**Pkig, cAMP-dependent protein kinase inhibitor gamma, Mus musculus**

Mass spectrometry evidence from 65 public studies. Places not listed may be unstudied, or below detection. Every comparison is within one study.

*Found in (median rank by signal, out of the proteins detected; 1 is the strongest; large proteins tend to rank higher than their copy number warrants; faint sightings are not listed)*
- cortex [rank 1100 of 6700 (1 study)]
- muscle stem cells [rank 1800 of 6900 (1 study)]
- C2C12 myoblasts [rank 1100 of 1700 (1 study)]
- neural progenitor cells [rank 2300 of 6300 (1 study)]
- glomerulus [rank 2300 of 6300 (1 study)]
- heart [rank 2300 of 4800 (11 studies, middle half 1600 to 3200)]
- left atrium [rank 2500 of 5500 (1 study)]
- left ventricle [rank 2500 of 4900 (3 studies, 2200 to 2800)]
- right ventricle [rank 2600 of 5000 (2 studies, 2300 to 2800)]
- round spermatids [rank 2900 of 6100 (2 studies, 2100 to 3700)]
- heart left ventricle [rank 2400 of 4200 (1 study)]
- cerebral cortex [rank 3200 of 7100 (2 studies, 3100 to 3300)]
- primary myoblasts [rank 3000 of 6000 (1 study)]
- brain endothelial cells [rank 2800 of 4900 (2 studies, 2700 to 2800)]
- spleen [rank 3700 of 8600 (3 studies, 3700 to 5300)]
- ovary [rank 3600 of 7900 (1 study)]
- right atrium [rank 3100 of 5500 (1 study)]
- retina [rank 3300 of 6100 (2 studies, 2400 to 4100)]
- hippocampus [rank 3400 of 6600 (7 studies, 1200 to 5000)]
- C2C12 myotubes [rank 3100 of 5400 (2 studies, 1900 to 4300)]
- hematopoietic progenitor cells [rank 3500 of 6600 (1 study)]
- peritoneal mast cells [rank 2900 of 4700 (1 study)]
- striatum [rank 3300 of 5700 (3 studies, 1900 to 3800)]
- Hoxb8 progenitor cells [rank 3100 of 4800 (1 study)]
- aorta [rank 3100 of 4800 (1 study)]
- testis [rank 4100 of 8400 (1 study)]
- peritoneal exudate cells [rank 3100 of 4700 (1 study)]
- microglia [rank 3700 of 6300 (3 studies, 2900 to 6200)]
- hypothalamus [rank 3900 of 7100 (2 studies, 3400 to 4500)]
- brain [rank 3800 of 6400 (6 studies, 1500 to 4300)]
- cardiac outflow tract [rank 4000 of 6200 (1 study)]
- sciatic nerve [rank 4000 of 5800 (2 studies, 3100 to 4900)]
- embryonic fibroblasts [rank 4800 of 8000 (2 studies, 4500 to 5100)]
- B cells [rank 4800 of 7500 (1 study)]
- IMG microglial cells [rank 5300 of 8100 (1 study)]
- gonadal white adipocytes [rank 5200 of 7600 (1 study)]
- blood progenitor cells [rank 5800 of 8300 (1 study)]

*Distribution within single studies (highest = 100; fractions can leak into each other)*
- dorsal root ganglion 100, sciatic nerve 15
- olfactory bulb 100, frontal cortex 76, hippocampus 67, striatum 50, down to cerebellum 31

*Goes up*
- primary B cells from mouse lymph nodes | activated vs naive | quantified only in Activated control (n=3)
- right ventricle of adult mice | chronic hypoxia vs standard chow diet (normoxia) | 2.5x (n=4)
- sorted male germ cells from mouse testis | zygotene vs leptotene spermatocytes | 2.3x (n=3)

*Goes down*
- cultured dorsal root ganglion explants of adult wild-type mice | oxaliplatin (50 uM, 48 h) vs vehicle | 1.5x (n=4)
- left ventricle of old male C57BL/6JArc mice | polypharmacy vs control, old males | 1.5x (n=7)
- CD11b-positive microglia isolated from cerebrum of mice | APP NL-G-F knock-in vs wild type, 12 months old | 3.1x (n=3)
- oocytes isolated from mouse ovaries | postnatal day 15 vs day 10 | 3.5x (n=6)

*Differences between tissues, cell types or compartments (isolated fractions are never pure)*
- Mus musculus | cerebellum vs frontal cortex | 2.5x lower (n=8)
- Mus musculus | dorsal spinal cord vs dorsal root ganglia | quantified only in DRG (n=6)
- heart tissue of mice | left atrium vs left ventricle | 1.6x higher (n=3)